**XP_040513251.1 – ubiquitin-like modifier-activating enzyme 1 isoform X1, partial in Gallus gallus**

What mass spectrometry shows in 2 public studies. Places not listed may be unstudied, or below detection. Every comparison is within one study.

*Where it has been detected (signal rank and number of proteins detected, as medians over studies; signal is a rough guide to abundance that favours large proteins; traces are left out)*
  DF-1 cells; rank 97 of 2800 (1 study)
  DF-1 cells (Gallus gallus with Infectious bursal disease virus); rank 110 of 2900 (1 study)
  egg tooth; rank 300 of 1400 (1 study)
  upper beak epithelium; rank 310 of 1500 (1 study)